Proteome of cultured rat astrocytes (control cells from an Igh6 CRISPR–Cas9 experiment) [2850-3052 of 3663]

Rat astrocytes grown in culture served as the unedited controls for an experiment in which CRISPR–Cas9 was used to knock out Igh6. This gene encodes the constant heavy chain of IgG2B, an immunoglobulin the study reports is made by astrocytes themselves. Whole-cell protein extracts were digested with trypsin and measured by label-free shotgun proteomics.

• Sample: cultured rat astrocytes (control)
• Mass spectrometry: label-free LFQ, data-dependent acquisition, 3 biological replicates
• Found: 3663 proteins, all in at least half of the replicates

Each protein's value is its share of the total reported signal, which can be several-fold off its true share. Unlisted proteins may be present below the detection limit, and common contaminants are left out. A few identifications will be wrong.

• Cox7a2l, Cytochrome c oxidase subunit 7A2-like, mitochondrial	17 ppm, found in 2 of 3
• Htra2, Serine protease HTRA2, mitochondrial	17 ppm
• Elovl5, Very long chain fatty acid elongase 5	17 ppm, found in 2 of 3
• Lrrc8a, Volume-regulated anion channel subunit LRRC8A	16 ppm
• Nqo2, Ribosyldihydronicotinamide dehydrogenase [quinone]	16 ppm
• Itga6, Integrin subunit alpha 6	16 ppm
• Gpx1, Glutathione peroxidase 1	16 ppm
• Tram1, Translocating chain-associated membrane protein 1	16 ppm
• Mrpl4, Large ribosomal subunit protein uL4m	16 ppm
• Washc3, WASH complex subunit 3	16 ppm
• Trim33, E3 ubiquitin-protein ligase TRIM33	16 ppm
• Utp15, U3 small nucleolar RNA-associated protein 15 homolog	16 ppm
• Washc1, WASH complex subunit 1	16 ppm
• Uap1l1, UDP-N-acetylhexosamine pyrophosphorylase-like protein 1	16 ppm
• Ppp1r8	16 ppm, found in 2 of 3
• Pole, DNA polymerase	16 ppm
• Rwdd4, RWD domain-containing protein 4	16 ppm
• Prune1, Exopolyphosphatase PRUNE1	16 ppm
• Cnot7	16 ppm
• Cd59, CD59 glycoprotein	16 ppm
• Orc2, Origin recognition complex subunit 2	16 ppm
• Lrrfip1, Leucine-rich repeat flightless-interacting protein 1	16 ppm
• Pik3r4, Phosphoinositide 3-kinase regulatory subunit 4	16 ppm
• Cnp, 2',3'-cyclic-nucleotide 3'-phosphodiesterase	16 ppm
• Mrpl27, Mitochondrial ribosomal protein L27	16 ppm
• Polr1b, DNA-directed RNA polymerase I subunit RPA2	16 ppm
• Ube2j1, Ubiquitin-conjugating enzyme E2, J1	16 ppm
• Scamp1, Secretory carrier-associated membrane protein 1	16 ppm
• App, Amyloid-beta precursor protein	16 ppm, found in 2 of 3
• Ikbkg, NF-kappa-B essential modulator	16 ppm
• Champ1	16 ppm
• Csf1, Macrophage colony-stimulating factor 1	16 ppm
• Snta1, Alpha-1-syntrophin	16 ppm, found in 2 of 3
• Tpmt, Thiopurine S-methyltransferase	16 ppm
• Tdrp, Testis development-related protein	16 ppm
• Elp4, Elongator complex protein 4	16 ppm
• Lpcat1, Lysophosphatidylcholine acyltransferase 1	16 ppm
• Ptprs, Receptor-type tyrosine-protein phosphatase S	16 ppm, found in 2 of 3
• Larp4, La ribonucleoprotein 4	16 ppm
• Htatsf1, 17S U2 SnRNP complex component HTATSF1	16 ppm
• Serpinb2, Plasminogen activator inhibitor 2 type A	16 ppm
• Dcp1a, 5'-(N(7)-methylguanosine 5'-triphospho)-[mRNA] hydrolase	16 ppm
• Mmgt1, ER membrane protein complex subunit 5	16 ppm, found in 2 of 3
• Mtmr6, Phosphatidylinositol-3,5-bisphosphate 3-phosphatase MTMR6	16 ppm
• Tmem87a, Transmembrane protein 87A	16 ppm
• Nit1, Deaminated glutathione amidase	16 ppm
• Prcc, Proline rich mitotic checkpoint control factor	16 ppm, found in 2 of 3
• Lypla1, Acyl-protein thioesterase 1	16 ppm
• Kif20b, Kinesin-like protein	16 ppm, found in 2 of 3
• Rps15, Small ribosomal subunit protein uS19	16 ppm
• Tap2, Antigen peptide transporter 2	16 ppm
• S100a6, Protein S100-A6	16 ppm
• Cnot3, CCR4-NOT transcription complex, subunit 3	15 ppm
• Adam9, ADAM9	15 ppm
• Myo5a, Unconventional myosin-Va	15 ppm
• Prp4k, Serine/threonine-protein kinase PRP4 homolog	15 ppm
• Nes, Nestin	15 ppm
• Trappc5, Trafficking protein particle complex subunit 5	15 ppm
• Ddhd2, DDHD domain containing 2	15 ppm
• Atg3, Ubiquitin-like-conjugating enzyme ATG3	15 ppm
• Prmt3, Protein arginine N-methyltransferase 3	15 ppm
• Ampd2, AMP deaminase 2	15 ppm
• Gins1	15 ppm
• Polr2d, RNA polymerase II subunit D	15 ppm
• Eci3, Enoyl-CoA delta isomerase 2	15 ppm, found in 2 of 3
• Aga, N(4)-(Beta-N-acetylglucosaminyl)-L-asparaginase	15 ppm
• Fgfr1, Fibroblast growth factor receptor	15 ppm, found in 2 of 3
• Ep400, E1A-binding protein p400	15 ppm, found in 2 of 3
• Txn2, Thioredoxin, mitochondrial	15 ppm
• Osbpl3, Oxysterol-binding protein	15 ppm
• Rabep1, Rab GTPase-binding effector protein 1	15 ppm, found in 2 of 3
• Med24, Mediator of RNA polymerase II transcription subunit 24	15 ppm
• P3h3, procollagen-proline 3-dioxygenase	15 ppm, found in 2 of 3
• Slc25a17, Peroxisomal membrane protein PMP34	15 ppm
• Gtf3c4, General transcription factor IIIC subunit 4	15 ppm
• Mrps5, Small ribosomal subunit protein uS5m	15 ppm
• Xpo4, Exportin-4	15 ppm
• Ecsit, Evolutionarily conserved signaling intermediate in Toll pathway, mitochondrial	15 ppm
• Cdc27, Cell division cycle protein 27 homolog	15 ppm
• Pdzd8, PDZ domain-containing protein 8	15 ppm
• Hspbap1, HSPB1-associated protein 1	15 ppm
• Vkorc1l1, Vitamin K epoxide reductase complex subunit 1-like protein 1	15 ppm, found in 2 of 3
• Zc3hav1, Zinc finger CCCH-type antiviral protein 1	15 ppm
• Crot, Peroxisomal carnitine O-octanoyltransferase	15 ppm
• Asap1, Arf-GAP with SH3 domain, ANK repeat and PH domain-containing protein 1	15 ppm
• Brat1, Integrator complex assembly factor BRAT1	15 ppm
• Qng1, Queuosine 5'-phosphate N-glycosylase/hydrolase	15 ppm
• Tpbg, Trophoblast glycoprotein	15 ppm
• Ezh2, [histone H3]-lysine(27) N-trimethyltransferase	15 ppm
• Frg1, Protein FRG1	15 ppm
• Pdcl, Phosducin-like protein	15 ppm
• Amfr, E3 ubiquitin-protein ligase AMFR	15 ppm
• Nagk, N-acetyl-D-glucosamine kinase	15 ppm
• Rpf2, Ribosome production factor 2 homolog	14 ppm
• Kat7, Histone acetyltransferase KAT7	14 ppm
• Kin, DNA/RNA-binding protein KIN17	14 ppm
• Lgals8, Galectin-8	14 ppm
• Mrpl50	14 ppm, found in 2 of 3
• Pwp2, Periodic tryptophan protein 2 homolog	14 ppm
• Dido1, Death-inducer obliterator 1	14 ppm
• Parp2, Poly [ADP-ribose] polymerase	14 ppm
• Ankrd13a, Ankyrin repeat domain 13a	14 ppm
• Brcc3, Lys-63-specific deubiquitinase BRCC36	14 ppm
• Atg5, Autophagy protein 5	14 ppm
• Cxadr, Coxsackievirus and adenovirus receptor homolog	14 ppm
• Lsm5, U6 snRNA-associated Sm-like protein LSm5	14 ppm, found in 2 of 3
• Cmss1, Protein CMSS1	14 ppm
• Thumpd3	14 ppm
• Usp48, Ubiquitin carboxyl-terminal hydrolase 48	14 ppm
• Mpp2, MAGUK p55 subfamily member 2	14 ppm
• Stam2, Signal transducing adapter molecule 2	14 ppm, found in 2 of 3
• Atg7, Ubiquitin-like modifier-activating enzyme ATG7	14 ppm
• Myo9a, Unconventional myosin-IXa	14 ppm, found in 2 of 3
• Syne3, Spectrin repeat containing, nuclear envelope family member 3	14 ppm
• Arfgap3, ADP-ribosylation factor GTPase-activating protein 3	14 ppm
• Glul, Glutamine synthetase	14 ppm, found in 2 of 3
• Nrk, non-specific serine/threonine protein kinase	14 ppm
• Ndufb9, NADH dehydrogenase [ubiquinone] 1 beta subcomplex subunit 9	14 ppm
• Glmn, Glomulin, FKBP associated protein	14 ppm
• Heatr5a, HEAT repeat containing 5A	14 ppm
• Zdhhc13, Palmitoyltransferase	14 ppm
• Commd5, COMM domain-containing protein 5	14 ppm
• Tst, Thiosulfate sulfurtransferase	14 ppm
• Ascc2, Activating signal cointegrator 1 complex subunit 2	14 ppm
• Chmp3, Charged multivesicular body protein 3	14 ppm, found in 2 of 3
• Pde3b, cGMP-inhibited 3',5'-cyclic phosphodiesterase 3B	14 ppm, found in 2 of 3
• Dnajb6, DnaJ homolog subfamily B member 6	14 ppm
• Setd6, N-lysine methyltransferase SETD6	14 ppm
• Relch, RAB11-binding protein RELCH	14 ppm
• Npc1, NPC intracellular cholesterol transporter 1	14 ppm
• Snx8, Sorting nexin-8	14 ppm
• Snx27, Sorting nexin-27	14 ppm
• Trim26, Tripartite motif-containing protein 26	14 ppm
• Wrnip1, ATPase WRNIP1	14 ppm
• Ankmy2, Ankyrin repeat and MYND domain-containing protein 2	14 ppm
• Trmt61a, tRNA (adenine(58)-N(1))-methyltransferase catalytic subunit TRMT61A	14 ppm
• Armc10, Armadillo repeat-containing protein 10	14 ppm
• Mt-nd4, NADH-ubiquinone oxidoreductase chain 4	14 ppm
• Agtr2, Type-2 angiotensin II receptor	14 ppm, found in 2 of 3
• Synj1, Synaptojanin-1	14 ppm, found in 2 of 3
• Slc4a2, Anion exchange protein 2	14 ppm
• Stxbp1, Syntaxin-binding protein 1	14 ppm
• Galm, Galactose mutarotase	13 ppm, found in 2 of 3
• Tab1, TGF-beta-activated kinase 1 and MAP3K7-binding protein 1	13 ppm
• Nol11, Nucleolar protein 11	13 ppm
• Sacs, Sacsin	13 ppm
• Gna13, Guanine nucleotide-binding protein subunit alpha-13	13 ppm
• Snx9, Sorting nexin	13 ppm
• Birc5, Baculoviral IAP repeat-containing protein 5	13 ppm
• Klhl9, Kelch-like 9 (Drosophila)	13 ppm
• Htt, Huntingtin	13 ppm
• Cox17, Cytochrome c oxidase copper chaperone	13 ppm
• Rpia, Ribose-5-phosphate isomerase	13 ppm
• Hacl1, 2-hydroxyacyl-CoA lyase 1	13 ppm
• Vps26c, Vacuolar protein sorting-associated protein 26C	13 ppm
• Mylk, Myosin light chain kinase, smooth muscle	13 ppm, found in 2 of 3
• Abcd4, ATP binding cassette subfamily D member 4	13 ppm
• Dnmt3a, DNA (cytosine-5)-methyltransferase 3A	13 ppm
• Ndufa12, NADH dehydrogenase [ubiquinone] 1 alpha subcomplex subunit 12	13 ppm, found in 2 of 3
• Wwtr1, WW domain containing transcription regulator 1	13 ppm, found in 2 of 3
• Mrpl23, Large ribosomal subunit protein uL23m	13 ppm
• Ano10, Anoctamin	13 ppm, found in 2 of 3
• Tmed1, Transmembrane emp24 domain-containing protein 1	13 ppm
• Prkab1, 5'-AMP-activated protein kinase subunit beta-1	13 ppm
• Tk1, Thymidine kinase	13 ppm
• Tprg1l, Tumor protein p63-regulated gene 1-like protein	13 ppm, found in 2 of 3
• Aup1, Lipid droplet-regulating VLDL assembly factor AUP1	13 ppm
• Prps2, Ribose-phosphate pyrophosphokinase 2	13 ppm
• Tmlhe, Trimethyllysine dioxygenase, mitochondrial	13 ppm
• Abhd11, sn-1-specific diacylglycerol lipase ABHD11	13 ppm
• Naa35, N-alpha-acetyltransferase 35, NatC auxiliary subunit	13 ppm
• Ints5, Integrator complex subunit 5	13 ppm
• Adprh, ADP-ribosylhydrolase ARH1	13 ppm
• Pecr, Peroxisomal trans-2-enoyl-CoA reductase	13 ppm
• Mrpl11, Large ribosomal subunit protein uL11m	13 ppm, found in 2 of 3
• Ehbp1l1, Ehbp1l1 protein	13 ppm
• Anapc7, Anaphase promoting complex subunit 7	13 ppm
• Pak1ip1	13 ppm
• Snf8, Vacuolar-sorting protein SNF8	13 ppm
• Lig3, DNA ligase	13 ppm
• Pik3c2a, Phosphatidylinositol 4-phosphate 3-kinase C2 domain-containing subunit alpha	13 ppm
• Eif4g3, Eukaryotic translation initiation factor 4 gamma, 3	13 ppm
• Brd3, Bromodomain containing 3	13 ppm
• Erlec1, Endoplasmic reticulum lectin	13 ppm
• Commd10, COMM domain containing 10	13 ppm
• Mrpl20	13 ppm
• Heg1, Heart development protein with EGF-like domains 1	13 ppm
• Mtch1, Mitochondrial carrier homolog 1	13 ppm
• Scoc, Short coiled-coil protein	13 ppm
• Ndufa6, NADH dehydrogenase [ubiquinone] 1 alpha subcomplex subunit 6	13 ppm, found in 2 of 3
• Epha2, Receptor protein-tyrosine kinase	13 ppm
• Mrpl3, Large ribosomal subunit protein uL3m	13 ppm, found in 2 of 3
• Mrps31, Small ribosomal subunit protein mS31	13 ppm
• S100a13	13 ppm
• Txndc9, Thioredoxin domain-containing protein 9	13 ppm, found in 2 of 3
• Ubr7, Putative E3 ubiquitin-protein ligase UBR7	13 ppm
• Abcg3l4, ATP-binding cassette, subfamily G (WHITE), member 3-like 4	13 ppm
• Arpin, Arpin	13 ppm, found in 2 of 3
• Osbpl11, Oxysterol-binding protein	13 ppm
• Ptpn12, Protein-tyrosine-phosphatase	13 ppm
• Wdr45b, WD repeat domain phosphoinositide-interacting protein 3	13 ppm, found in 2 of 3
• Pbxip1, Pre-B-cell leukemia transcription factor-interacting protein 1	13 ppm
• Ddx56, Probable ATP-dependent RNA helicase DDX56	13 ppm